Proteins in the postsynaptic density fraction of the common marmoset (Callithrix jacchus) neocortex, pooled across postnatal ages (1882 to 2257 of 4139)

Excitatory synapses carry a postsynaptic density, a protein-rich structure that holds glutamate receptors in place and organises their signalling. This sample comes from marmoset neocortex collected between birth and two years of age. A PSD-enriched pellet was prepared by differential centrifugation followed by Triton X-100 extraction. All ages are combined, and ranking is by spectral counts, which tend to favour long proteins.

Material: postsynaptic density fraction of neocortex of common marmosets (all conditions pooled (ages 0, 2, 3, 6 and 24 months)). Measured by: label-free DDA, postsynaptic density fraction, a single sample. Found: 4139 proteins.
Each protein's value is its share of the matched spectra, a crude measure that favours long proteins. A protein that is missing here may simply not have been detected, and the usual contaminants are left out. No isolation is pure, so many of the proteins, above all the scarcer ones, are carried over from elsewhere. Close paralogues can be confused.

1882. gi675668540 cell division control protein 42 homolog isoform X1: 100 ppm
1883. gi1060971967 MICOS complex subunit MIC13 isoform X1: 100 ppm
1884. gi1060930458 heat shock protein HSP 90-beta-like: 100 ppm
1885. gi675680339 prostaglandin E synthase 3 isoform X3: 100 ppm
1886. gi532508648 eukaryotic translation initiation factor 5A-1 isoform A: 100 ppm
1887. gi296232106 quinone oxidoreductase-like protein 1 isoform X1: 100 ppm
1888. gi1061017211 probable E3 ubiquitin-protein ligase DTX3 isoform X1: 100 ppm
1889. gi296210683 LOW QUALITY PROTEIN: filamin-C: 100 ppm
1890. gi532515066 calcium/calmodulin-dependent protein kinase type II subunit alpha isoform 2: 100 ppm
1891. gi675684070 dynein light chain 1, cytoplasmic: 100 ppm
1892. gi296198483 BAG family molecular chaperone regulator 2: 100 ppm
1893. gi1060969214 T-lymphoma invasion and metastasis-inducing protein 1: 100 ppm
1894. gi532214985 ubiquitin-conjugating enzyme E2 O: 100 ppm
1895. gi532347043 potassium voltage-gated channel subfamily B member 1: 100 ppm
1896. gi296213054 serine/threonine-protein kinase TAO3 isoform X1: 100 ppm
1897. gi532511504 membrane-associated progesterone receptor component 1: 100 ppm
1898. gi296218612 ubiquitin thioesterase OTUB1 isoform X2: 100 ppm
1899. gi1060965314 LOW QUALITY PROTEIN: protein LAP2: 100 ppm
1900. gi532522194 chloride transport protein 6 isoform 1: 100 ppm
1901. gi532278388 ephrin type-B receptor 6 precursor: 100 ppm
1902. gi532523764 brefeldin A-inhibited guanine nucleotide-exchange protein 2: 100 ppm
1903. gi675665987 neuronal tyrosine-phosphorylated phosphoinositide-3-kinase adapter 2 isoform X1: 100 ppm
1904. gi1060935650 rab GTPase-activating protein 1 isoform X1: 100 ppm
1905. gi296225698 contactin-3: 100 ppm
1906. gi296237602 retinol dehydrogenase 13 isoform X1: 100 ppm
1907. gi675670701 guanine nucleotide-binding protein G(I)/G(S)/G(O) subunit gamma-12: 100 ppm
1908. gi1060935345 DOMON domain-containing protein FRRS1L: 100 ppm
1909. gi532347147 neural cell adhesion molecule 1 isoform 2 precursor: 100 ppm
1910. gi675760998 delta(3,5)-Delta(2,4)-dienoyl-CoA isomerase, mitochondrial isoform X1: 100 ppm
1911. gi532272760 neuropilin and tolloid-like protein 2 isoform 1 precursor: 100 ppm
1912. gi532446631 Golli-MBP isoform 1: 100 ppm
1913. gi1060940699 eukaryotic translation initiation factor 5 isoform X1: 100 ppm
1914. gi1060959086 Abelson tyrosine-protein kinase 2: 100 ppm
1915. gi296236507 four and a half LIM domains protein 1 isoform X3: 100 ppm
1916. gi296190175 dynactin subunit 3 isoform X1: 100 ppm
1917. gi296202709 60S ribosomal protein L19 isoform X1: 100 ppm
1918. gi296189785 amyloid beta A4 precursor protein-binding family A member 1 isoform X1: 100 ppm
1919. gi296194653 28S ribosomal protein S30, mitochondrial: 100 ppm
1920. gi532217337 protein quaking isoform HQK-5: 100 ppm
1921. gi296223504 mannosyl-oligosaccharide glucosidase: 100 ppm
1922. gi390473699 LOW QUALITY PROTEIN: transforming acidic coiled-coil-containing protein 1: 100 ppm
1923. gi296215631 uncharacterized aarF domain-containing protein kinase 1 isoform X1: 100 ppm
1924. gi675744195 39S ribosomal protein L24, mitochondrial: 98 ppm
1925. gi675672621 secernin-1: 98 ppm
1926. gi390468181 ubiquitin carboxyl-terminal hydrolase 30 isoform X1: 98 ppm
1927. gi1061018356 calcium-binding protein 1: 98 ppm
1928. gi296193482 proline-rich protein 7: 98 ppm
1929. gi675661189 Na(+)/H(+) exchange regulatory cofactor NHE-RF1 isoform X1: 98 ppm
1930. gi675721454 neutral amino acid transporter A isoform X1: 98 ppm
1931. gi675710921 39S ribosomal protein L43, mitochondrial: 98 ppm
1932. gi532439601 28S ribosomal protein S26, mitochondrial: 98 ppm
1933. gi532522126 guanine nucleotide exchange factor VAV2 isoform 1: 98 ppm
1934. gi532520364 nuclear factor 1 X-type isoform 3: 98 ppm
1935. gi1060950629 ubiquitin carboxyl-terminal hydrolase 14 isoform X1: 98 ppm
1936. gi296228547 RNA-binding protein 8A isoform X1: 98 ppm
1937. gi675653113 ras-related protein Rab-23: 98 ppm
1938. gi532508846 transmembrane protein 163: 98 ppm
1939. gi1060939497 trafficking protein particle complex subunit 6B isoform X1: 98 ppm
1940. gi675650664 histone H1.5: 98 ppm
1941. gi296218066 phosphatidylglycerophosphatase and protein-tyrosine phosphatase 1: 98 ppm
1942. gi296206890 MICOS complex subunit MIC10: 98 ppm
1943. gi296215469 paraneoplastic antigen Ma1: 98 ppm
1944. gi167427274 SON DNA-binding protein isoform F (predicted): 98 ppm
1945. gi675769253 serine/threonine-protein kinase PAK 3 isoform X2: 98 ppm
1946. gi326368250 guanine nucleotide-binding protein G(I)/G(S)/G(O) subunit gamma-10: 98 ppm
1947. gi675670893 far upstream element-binding protein 1 isoform X5: 98 ppm
1948. gi675665684 60S ribosomal protein L37a: 98 ppm
1949. gi1060956639 pyruvate dehyrogenase phosphatase catalytic subunit 1 isoform X1: 95 ppm
1950. gi296216363 trafficking protein particle complex subunit 4 isoform X1: 95 ppm
1951. gi675711042 nucleolar and coiled-body phosphoprotein 1 isoform X1: 95 ppm
1952. gi532285030 C-Jun-amino-terminal kinase-interacting protein 1: 95 ppm
1953. gi296209103 vacuolar protein sorting-associated protein 41 homolog: 95 ppm
1954. gi296223770 exportin-1 isoform X1: 95 ppm
1955. gi532522306 guanine nucleotide-binding protein G(olf) subunit alpha isoform 1: 95 ppm
1956. gi296198505 protein tyrosine phosphatase type IVA 1: 95 ppm
1957. gi1060939888 ras-related protein Rab-15: 95 ppm
1958. gi675685102 tropomyosin alpha-1 chain isoform X2: 95 ppm
1959. gi1060945469 RNA-binding protein with serine-rich domain 1 isoform X1: 95 ppm
1960. gi1060954196 coiled-coil domain-containing protein 51 isoform X1: 95 ppm
1961. gi532524006 opioid-binding protein/cell adhesion molecule isoform a preproprotein: 95 ppm
1962. gi532277530 ras-related protein Rab-12: 95 ppm
1963. gi1060980934 cGMP-dependent protein kinase 2: 95 ppm
1964. gi296232919 60S acidic ribosomal protein P1: 95 ppm
1965. gi675743289 transcriptional repressor p66-beta: 95 ppm
1966. gi296208595 calponin-3 isoform X2: 95 ppm
1967. gi296194141 metallo-beta-lactamase domain-containing protein 2: 95 ppm
1968. gi532445993 leucine-rich repeat flightless-interacting protein 1 isoform 1: 95 ppm
1969. gi296201522 synaptic vesicle membrane protein VAT-1 homolog isoform X1: 95 ppm
1970. gi1060991016 mitochondrial dicarboxylate carrier: 95 ppm
1971. gi1060956411 transcription elongation factor B polypeptide 1 isoform X1: 95 ppm
1972. gi390477658 tripartite motif-containing protein 67 isoform X2: 95 ppm
1973. gi390476700 39S ribosomal protein L9, mitochondrial isoform X1: 95 ppm
1974. gi1061010063 vacuolar protein sorting-associated protein 13D isoform X1: 95 ppm
1975. gi675755674 ES1 protein homolog, mitochondrial isoform X2: 95 ppm
1976. gi1061017332 LOW QUALITY PROTEIN: glutamate receptor-interacting protein 1: 93 ppm
1977. gi532348299 ATP synthase subunit delta, mitochondrial precursor: 93 ppm
1978. gi675695832 endonuclease domain-containing 1 protein: 93 ppm
1979. gi296226616 deubiquitinating protein VCIP135: 93 ppm
1980. gi296196376 G-rich sequence factor 1: 93 ppm
1981. gi1060936134 netrin-G2 isoform X1: 93 ppm
1982. gi1060974516 phospholipid phosphatase-related protein type 2 isoform X1: 93 ppm
1983. gi296208728 serine--tRNA ligase, cytoplasmic isoform X1: 93 ppm
1984. gi675667744 LOW QUALITY PROTEIN: 1-phosphatidylinositol 4,5-bisphosphate phosphodiesterase eta-2: 93 ppm
1985. gi390477127 LOW QUALITY PROTEIN: kinesin-associated protein 3: 93 ppm
1986. gi675706226 protein shisa-9 isoform X1: 93 ppm
1987. gi390477597 galectin-8 isoform X1: 93 ppm
1988. gi532506976 protein syndesmos isoform 1: 93 ppm
1989. gi296215967 LOW QUALITY PROTEIN: zinc finger FYVE domain-containing protein 21: 93 ppm
1990. gi675685027 annexin A2: 93 ppm
1991. gi390459547 regulator of G-protein signaling 14: 93 ppm
1992. gi296226481 39S ribosomal protein L15, mitochondrial: 93 ppm
1993. gi296225985 ras-related protein Rab-7a: 93 ppm
1994. gi1060996402 breast carcinoma-amplified sequence 3 isoform X1: 93 ppm
1995. gi532511170 ralBP1-associated Eps domain-containing protein 1 isoform a: 93 ppm
1996. gi1060934192 BDNF/NT-3 growth factors receptor: 93 ppm
1997. gi296212796 ankyrin repeat and BTB/POZ domain-containing protein BTBD11 isoform X1: 93 ppm
1998. gi532502648 28S ribosomal protein S9, mitochondrial: 93 ppm
1999. gi532518800 coatomer subunit delta isoform 1: 93 ppm
2000. gi296195294 peptidyl-prolyl cis-trans isomerase D: 93 ppm
2001. gi532286692 protein phosphatase 1 regulatory subunit 28 precursor: 93 ppm
2002. gi675670872 mitoguardin-1: 93 ppm
2003. gi675756872 lon protease homolog, mitochondrial isoform X1: 93 ppm
2004. gi532524710 E3 ubiquitin-protein ligase Itchy homolog isoform 2: 93 ppm
2005. gi1061015999 WAS protein family homolog 2 isoform X1: 93 ppm
2006. gi532513884 ran GTPase-activating protein 1: 93 ppm
2007. gi532504126 protein phosphatase 1 regulatory inhibitor subunit 16B isoform 1: 93 ppm
2008. gi1061009980 calsyntenin-1: 90 ppm
2009. gi532439275 zinc finger C2HC domain-containing protein 1A: 90 ppm
2010. gi532273332 heat shock 70 kDa protein 12A: 90 ppm
2011. gi675768497 armadillo repeat-containing X-linked protein 3: 90 ppm
2012. gi390458826 histone H1.0: 90 ppm
2013. gi296228789 proteasome subunit beta type-4: 90 ppm
2014. gi1060994934 myosin-10 isoform X3: 90 ppm
2015. gi675641614 zinc finger CCCH domain-containing protein 7B: 90 ppm
2016. gi532448989 armadillo repeat-containing X-linked protein 1: 90 ppm
2017. gi532329119 LEM domain-containing protein 2 isoform 1: 90 ppm
2018. gi532271054 acylphosphatase-2: 90 ppm
2019. gi1060959899 LOW QUALITY PROTEIN: pleckstrin homology domain-containing family O member 1: 90 ppm
2020. gi532345863 constitutive coactivator of PPAR-gamma-like protein 2 isoform 1: 90 ppm
2021. gi296226461 LOW QUALITY PROTEIN: RB1-inducible coiled-coil protein 1: 90 ppm
2022. gi1060937451 protein kinase C and casein kinase substrate in neurons protein 2 isoform X1: 90 ppm
2023. gi532292102 protocadherin gamma-C5 isoform 1 precursor: 90 ppm
2024. gi296215034 26S protease regulatory subunit 10B isoform X1: 90 ppm
2025. gi296211904 calcium/calmodulin-dependent 3',5'-cyclic nucleotide phosphodiesterase 1B isoform X1: 90 ppm
2026. gi675645703 beta-centractin: 90 ppm
2027. gi1060946270 LOW QUALITY PROTEIN: mitogen-activated protein kinase 3: 90 ppm
2028. gi1060942250 protein SET: 90 ppm
2029. gi296190650 V-type proton ATPase subunit G 1: 90 ppm
2030. gi296215450 RNA-binding protein 25: 90 ppm
2031. gi1060978662 fibrinogen alpha chain: 90 ppm
2032. gi532347965 amyloid beta A4 precursor protein-binding family A member 2 isoform a: 90 ppm
2033. gi532445291 prolactin regulatory element-binding protein: 90 ppm
2034. gi1061018212 rasGAP-activating-like protein 1: 90 ppm
2035. gi1060957073 KH domain-containing, RNA-binding, signal transduction-associated protein 3 isoform X1: 90 ppm
2036. gi1060944016 splicing factor 1 isoform X1: 90 ppm
2037. gi675652680 39S ribosomal protein L2, mitochondrial isoform X1: 90 ppm
2038. gi675637715 LOW QUALITY PROTEIN: probable global transcription activator SNF2L2: 87 ppm
2039. gi1060962785 ATP synthase subunit f, mitochondrial: 87 ppm
2040. gi1060943893 seipin isoform X1: 87 ppm
2041. gi296213405 ras-related protein Rab-8B isoform X1: 87 ppm
2042. gi296232152 dual specificity tyrosine-phosphorylation-regulated kinase 1A isoform X1: 87 ppm
2043. gi675747202 axin interactor, dorsalization-associated protein: 87 ppm
2044. gi532291630 N-terminal EF-hand calcium-binding protein 2: 87 ppm
2045. gi532287192 monofunctional C1-tetrahydrofolate synthase, mitochondrial isoform 2 precursor: 87 ppm
2046. gi532503413 very long-chain specific acyl-CoA dehydrogenase, mitochondrial isoform 1 precursor: 87 ppm
2047. gi532506866 succinyl-CoA:3-ketoacid coenzyme A transferase 1, mitochondrial precursor: 87 ppm
2048. gi296227769 ATP-dependent RNA helicase DHX36: 87 ppm
2049. gi296195952 eukaryotic translation initiation factor 4E: 87 ppm
2050. gi296231113 cleavage and polyadenylation specificity factor subunit 5 isoform X2: 87 ppm
2051. gi675755835 double-stranded RNA-specific editase 1 isoform X1: 87 ppm
2052. gi532508175 gamma-aminobutyric acid receptor subunit beta-3 isoform 1 precursor: 87 ppm
2053. gi296219724 ketimine reductase mu-crystallin: 87 ppm
2054. gi675764106 synaptotagmin-5 isoform X1: 87 ppm
2055. gi675752028 LOW QUALITY PROTEIN: capping protein, Arp2/3 and myosin-I linker protein 2: 87 ppm
2056. gi532515202 calcineurin B homologous protein 1: 87 ppm
2057. gi675742757 26S proteasome non-ATPase regulatory subunit 4 isoform X3: 87 ppm
2058. gi675704426 mitochondrial Rho GTPase 2 isoform X1: 87 ppm
2059. gi296208841 potassium voltage-gated channel subfamily D member 3 isoform X1: 87 ppm
2060. gi1060935118 solute carrier family 25 member 51 isoform X1: 87 ppm
2061. gi1060953977 protein O-linked-mannose beta-1,4-N-acetylglucosaminyltransferase 2: 87 ppm
2062. gi296203139 peptidyl-tRNA hydrolase ICT1, mitochondrial isoform X1: 87 ppm
2063. gi675733153 XK-related protein 4: 87 ppm
2064. gi296191413 synaptosomal-associated protein 29: 87 ppm
2065. gi1060990729 LOW QUALITY PROTEIN: chromodomain-helicase-DNA-binding protein 3: 87 ppm
2066. gi296228985 HCLS1-associated protein X-1 isoform X2: 87 ppm
2067. gi532439169 host cell factor 1: 87 ppm
2068. gi1060955398 LOW QUALITY PROTEIN: adenylate cyclase type 5: 85 ppm
2069. gi1061016774 alpha-globin transcription factor CP2 isoform X1: 85 ppm
2070. gi532508458 regulating synaptic membrane exocytosis protein 4 isoform 2: 85 ppm
2071. gi532506318 DNA ligase 3 isoform alpha precursor: 85 ppm
2072. gi675737893 programmed cell death protein 10: 85 ppm
2073. gi675690899 vesicle transport through interaction with t-SNAREs homolog 1B isoform X1: 85 ppm
2074. gi1061012684 potassium voltage-gated channel subfamily A member 2: 85 ppm
2075. gi1061002775 LOW QUALITY PROTEIN: synaptic vesicle glycoprotein 2B: 85 ppm
2076. gi296194856 cadherin-6: 85 ppm
2077. gi532502167 death-associated protein kinase 1: 85 ppm
2078. gi532518624 sister chromatid cohesion protein PDS5 homolog B: 85 ppm
2079. gi296194833 activated RNA polymerase II transcriptional coactivator p15: 85 ppm
2080. gi532520200 SRSF protein kinase 1: 85 ppm
2081. gi675760961 eukaryotic translation initiation factor 3 subunit K isoform X1: 85 ppm
2082. gi1060934464 cystatin-B-like: 85 ppm
2083. gi296207679 solute carrier family 2, facilitated glucose transporter member 1: 85 ppm
2084. gi675755448 C2 domain-containing protein 2: 85 ppm
2085. gi675731130 cytosolic 10-formyltetrahydrofolate dehydrogenase: 85 ppm
2086. gi532506539 ATP-dependent RNA helicase DDX42: 85 ppm
2087. gi675657670 rap1 GTPase-activating protein 2 isoform X1: 85 ppm
2088. gi675648293 aminoacyl tRNA synthase complex-interacting multifunctional protein 1 isoform X3: 85 ppm
2089. gi675689315 sec1 family domain-containing protein 1 isoform X1: 85 ppm
2090. gi532521548 FAS-associated factor 2: 85 ppm
2091. gi675645740 F-BAR domain only protein 2 isoform X1: 85 ppm
2092. gi675681159 cleavage and polyadenylation specificity factor subunit 6 isoform X1: 85 ppm
2093. gi675641889 protein SCO2 homolog, mitochondrial isoform X1: 85 ppm
2094. gi296207043 serine/arginine-rich splicing factor 10 isoform X1: 85 ppm
2095. gi675758416 glutaryl-CoA dehydrogenase, mitochondrial isoform X1: 85 ppm
2096. gi1060975705 myeloid-associated differentiation marker: 85 ppm
2097. gi1061019314 teneurin-1: 85 ppm
2098. gi390474902 eukaryotic initiation factor 4A-II: 85 ppm
2099. gi532523656 ras-related protein Rap-2b: 85 ppm
2100. gi1060940711 apoptosis-stimulating of p53 protein 1 isoform X1: 82 ppm
2101. gi532516884 calcium-dependent secretion activator 2 isoform c: 82 ppm
2102. gi390479755 coiled-coil domain-containing protein 22 isoform X1: 82 ppm
2103. gi532501869 multivesicular body subunit 12B isoform 1: 82 ppm
2104. gi1060983418 complexin-1: 82 ppm
2105. gi301170770 cytochrome c oxidase subunit I (mitochondrion): 82 ppm
2106. gi675651777 28S ribosomal protein S18b, mitochondrial isoform X1: 82 ppm
2107. gi675688108 ER membrane protein complex subunit 4 isoform X1: 82 ppm
2108. gi1060985178 LOW QUALITY PROTEIN: proline-rich transmembrane protein 1: 82 ppm
2109. gi390459232 testican-1 isoform X1: 82 ppm
2110. gi1060936254 surfeit locus protein 1: 82 ppm
2111. gi296213422 sorting nexin-1: 82 ppm
2112. gi1060953070 arf-GAP with SH3 domain, ANK repeat and PH domain-containing protein 2: 82 ppm
2113. gi532328307 acid-sensing ion channel 1 isoform b: 82 ppm
2114. gi296199864 kinesin-like protein KIF3B isoform X1: 82 ppm
2115. gi532523620 ragulator complex protein LAMTOR1: 82 ppm
2116. gi296234472 electron transfer flavoprotein subunit beta: 82 ppm
2117. gi296233029: 82 ppm
2118. gi296223464 39S ribosomal protein L19, mitochondrial: 82 ppm
2119. gi1060954883 contactin-6: 82 ppm
2120. gi296220619 coiled-coil domain-containing protein 6: 82 ppm
2121. gi296203448 casein kinase I isoform X2: 82 ppm
2122. gi1060972876 signal-induced proliferation-associated 1-like protein 3 isoform X1: 82 ppm
2123. gi675688692 protein arginine N-methyltransferase 5 isoform X1: 82 ppm
2124. gi390458357 serine/threonine-protein phosphatase 6 catalytic subunit: 82 ppm
2125. gi532520922 2-oxoisovalerate dehydrogenase subunit beta, mitochondrial precursor: 82 ppm
2126. gi296199185 histidine triad nucleotide-binding protein 3: 82 ppm
2127. gi675695538 isobutyryl-CoA dehydrogenase, mitochondrial isoform X1: 82 ppm
2128. gi296208738 proteasome subunit alpha type-5 isoform X1: 82 ppm
2129. gi296221926 dynactin subunit 6 isoform X2: 82 ppm
2130. gi675756515 GTP-binding protein Di-Ras1: 82 ppm
2131. gi296216841 putative N-acetylated-alpha-linked acidic dipeptidase isoform X1: 82 ppm
2132. gi1060946954 sphingosine-1-phosphate lyase 1 isoform X1: 79 ppm
2133. gi675708947 prosaposin isoform X1: 79 ppm
2134. gi296209186 synaptobrevin homolog YKT6: 79 ppm
2135. gi1060948446 adhesion G protein-coupled receptor A1: 79 ppm
2136. gi532514088 inositol 1,4,5-trisphosphate receptor type 2: 79 ppm
2137. gi532509344 seizure 6-like protein isoform 1 precursor: 79 ppm
2138. gi390462881 LOW QUALITY PROTEIN: phosphoribosyl pyrophosphate synthase-associated protein 2: 79 ppm
2139. gi296231757 junctophilin-3 isoform X1: 79 ppm
2140. gi1060958382 LOW QUALITY PROTEIN: phosphoinositide 3-kinase regulatory subunit 4: 79 ppm
2141. gi296202141 nuclear fragile X mental retardation-interacting protein 2: 79 ppm
2142. gi296188827 glypican-6 isoform X1: 79 ppm
2143. gi1061021310 leucine-rich repeat and immunoglobulin-like domain-containing nogo receptor-interacting protein 1: 79 ppm
2144. gi1060948510 serine/arginine repetitive matrix protein 2: 79 ppm
2145. gi1060976562 RNA-binding protein Nova-2: 79 ppm
2146. gi675642443 uncharacterized protein C7orf43 homolog: 79 ppm
2147. gi390475361 28S ribosomal protein S25, mitochondrial: 79 ppm
2148. gi296220598 protein ZNF365 isoform X2: 79 ppm
2149. gi296225552 receptor-type tyrosine-protein phosphatase gamma isoform X1: 79 ppm
2150. gi1061019158 angiomotin: 79 ppm
2151. gi532348435 scaffold attachment factor B2: 79 ppm
2152. gi532441479 5-oxoprolinase: 79 ppm
2153. gi675688640 mitochondrial inner membrane protein OXA1L: 79 ppm
2154. gi675689735 cTAGE family member 5 isoform X1: 79 ppm
2155. gi675725023 protein TSSC1 isoform X2: 79 ppm
2156. gi296222671 NAD-dependent malic enzyme, mitochondrial: 79 ppm
2157. gi296216300 sodium channel subunit beta-2: 79 ppm
2158. gi675636550 protocadherin-17 isoform X1: 79 ppm
2159. gi296218542 nuclear RNA export factor 1: 79 ppm
2160. gi1060955077 sodium- and chloride-dependent GABA transporter 1: 79 ppm
2161. gi532338867 glutamate receptor, ionotropic kainate 3 precursor: 79 ppm
2162. gi532501762 neurogranin: 79 ppm
2163. gi532443671 vasodilator-stimulated phosphoprotein: 79 ppm
2164. gi532516950 calcium/calmodulin-dependent protein kinase type 1D isoform 2: 79 ppm
2165. gi675663762 obg-like ATPase 1 isoform X2: 79 ppm
2166. gi532333787 unconventional myosin-IXa: 79 ppm
2167. gi675777894 protein disulfide-isomerase isoform X1: 79 ppm
2168. gi1060996536 acetyl-CoA carboxylase 1 isoform X1: 79 ppm
2169. gi532513800 kinesin heavy chain isoform 5A: 79 ppm
2170. gi532216109 RNA-binding protein 39 isoform a: 79 ppm
2171. gi675707260 double C2-like domain-containing protein alpha: 79 ppm
2172. gi675659062 coiled-coil domain-containing protein 47: 79 ppm
2173. gi532511542 zinc transporter ZIP10 precursor: 79 ppm
2174. gi532517830 PDZ domain-containing protein 4: 79 ppm
2175. gi532218357 5'-AMP-activated protein kinase catalytic subunit alpha-1 isoform 2: 79 ppm
2176. gi675776241 LOW QUALITY PROTEIN: cat eye syndrome critical region protein 6-like: 79 ppm
2177. gi532279186 long-chain-fatty-acid--CoA ligase ACSBG1 isoform 1: 79 ppm
2178. gi675674935 NADH dehydrogenase [ubiquinone] 1 beta subcomplex subunit 2, mitochondrial isoform X1: 79 ppm
2179. gi1061008060 inactive dipeptidyl peptidase 10: 76 ppm
2180. gi1060960727 nucleoprotein TPR: 76 ppm
2181. gi532508568 cysteine desulfurase, mitochondrial isoform a precursor: 76 ppm
2182. gi675691175 tetratricopeptide repeat protein 9A: 76 ppm
2183. gi675667938 eukaryotic translation initiation factor 1A, X-chromosomal-like: 76 ppm
2184. gi296190402 protein transport protein Sec61 subunit beta: 76 ppm
2185. gi532438251 CD81 antigen: 76 ppm
2186. gi1060956484 tumor protein D52: 76 ppm
2187. gi532216945 serine/threonine-protein kinase PAK 6: 76 ppm
2188. gi532345129 UPF0515 protein C19orf66: 76 ppm
2189. gi532511026 cytochrome b-c1 complex subunit 9 isoform a: 76 ppm
2190. gi296236993 eukaryotic translation initiation factor 4H: 76 ppm
2191. gi296219778 dynactin subunit 5 isoform X1: 76 ppm
2192. gi1060941909 junctional adhesion molecule C: 76 ppm
2193. gi296214024 tropomodulin-3: 76 ppm
2194. gi296215621 SRA stem-loop-interacting RNA-binding protein, mitochondrial: 76 ppm
2195. gi1060970659 phospholipid phosphatase-related protein type 3: 76 ppm
2196. gi296196621 gamma-aminobutyric acid receptor subunit alpha-4 isoform X1: 76 ppm
2197. gi296217427 39S ribosomal protein L17, mitochondrial: 76 ppm
2198. gi1060947529 slit homolog 1 protein: 76 ppm
2199. gi296209134 proteasome subunit alpha type-2: 76 ppm
2200. gi1060979412 uncharacterized protein KIAA1109 homolog isoform X1: 76 ppm
2201. gi296196279 general vesicular transport factor p115 isoform X1: 76 ppm
2202. gi1060941520 FXYD domain-containing ion transport regulator 6 isoform X1: 76 ppm
2203. gi532513268 cytohesin-3: 76 ppm
2204. gi675704224 26S proteasome non-ATPase regulatory subunit 13 isoform X1: 76 ppm
2205. gi1060944826 oxysterol-binding protein 1: 76 ppm
2206. gi1060935347 band 4.1-like protein 4B: 76 ppm
2207. gi675720948 zinc finger protein 638: 76 ppm
2208. gi532211801 cold-inducible RNA-binding protein: 76 ppm
2209. gi675668789 SH3 domain-binding glutamic acid-rich-like protein 3: 76 ppm
2210. gi296191204 endothelial differentiation-related factor 1 isoform X1: 76 ppm
2211. gi532334195 superoxide dismutase: 74 ppm
2212. gi1060955425 importin subunit alpha-5: 74 ppm
2213. gi532516244 ubiquitin carboxyl-terminal hydrolase 46 isoform 1: 74 ppm
2214. gi675649691 zinc transporter 9 isoform X2: 74 ppm
2215. gi675671664 striatin-interacting protein 1 isoform X1: 74 ppm
2216. gi532273326 histone H1x: 74 ppm
2217. gi675735320 poly(U)-binding-splicing factor PUF60 isoform X1: 74 ppm
2218. gi296211239 protein C10 isoform X1: 74 ppm
2219. gi296190376 acidic leucine-rich nuclear phosphoprotein 32 family member B isoform X1: 74 ppm
2220. gi532511736 E3 ubiquitin-protein ligase KCMF1: 74 ppm
2221. gi1060940872 secretory carrier-associated membrane protein 5: 74 ppm
2222. gi532349103 transmembrane protein 132A isoform a precursor: 74 ppm
2223. gi296222681 netrin receptor DCC isoform X1: 74 ppm
2224. gi532523946 guanine nucleotide-binding protein G(o) subunit alpha isoform b: 74 ppm
2225. gi1060985691 MAM domain-containing glycosylphosphatidylinositol anchor protein 1: 74 ppm
2226. gi296233248 6-phosphogluconolactonase: 74 ppm
2227. gi675646768 long-chain-fatty-acid--CoA ligase 1 isoform X1: 74 ppm
2228. gi1061000640 microtubule-associated tumor suppressor candidate 2: 74 ppm
2229. gi532504463 cytochrome C oxidase assembly factor 3 homolog, mitochondrial: 74 ppm
2230. gi675732066 V-type proton ATPase catalytic subunit A: 74 ppm
2231. gi296232876 hsp90 co-chaperone Cdc37: 74 ppm
2232. gi1060935692 actin-related protein 2/3 complex subunit 5-like protein isoform X2: 74 ppm
2233. gi675710503 MMS19 nucleotide excision repair protein homolog: 74 ppm
2234. gi296225820 proline-rich transmembrane protein 3 isoform X1: 74 ppm
2235. gi296217954 very-long-chain 3-oxoacyl-CoA reductase: 74 ppm
2236. gi296217146 folate receptor beta isoform X2: 74 ppm
2237. gi1061018736 partner of Y14 and mago: 74 ppm
2238. gi532339861 plexin-B1 precursor: 74 ppm
2239. gi1060957024 focal adhesion kinase 1 isoform X1: 74 ppm
2240. gi296225600 26S proteasome non-ATPase regulatory subunit 6: 74 ppm
2241. gi1060940655 WD repeat-containing protein 20 isoform X7: 74 ppm
2242. gi532330999 phosphofurin acidic cluster sorting protein 2 isoform 1: 74 ppm
2243. gi296231730 ER membrane protein complex subunit 8 isoform X1: 74 ppm
2244. gi296234806 charged multivesicular body protein 2a isoform X2: 74 ppm
2245. gi675670214 mapk-regulated corepressor-interacting protein 1-like, partial: 74 ppm
2246. gi532509438 FYVE, RhoGEF and PH domain-containing protein 4: 74 ppm
2247. gi296212229 SLIT-ROBO Rho GTPase-activating protein 1 isoform X1: 74 ppm
2248. gi1061021244 S phase cyclin A-associated protein in the endoplasmic reticulum isoform X1: 74 ppm
2249. gi296214868 pinin isoform X1: 74 ppm
2250. gi1060933370 LOW QUALITY PROTEIN: guanine nucleotide exchange factor DBS: 74 ppm
2251. gi296231443 beta-2-syntrophin: 74 ppm
2252. gi532333245 putative RNA-binding protein 3: 74 ppm
2253. gi675655016 dynein light chain Tctex-type 1 isoform X1: 74 ppm
2254. gi675754462 ATP synthase-coupling factor 6, mitochondrial isoform X1: 74 ppm
2255. gi722490417 NADH dehydrogenase subunit 1 (mitochondrion): 74 ppm
2256. gi296211711 general receptor for phosphoinositides 1-associated scaffold protein: 74 ppm
2257. gi296234179 PNMA-like protein 2: 74 ppm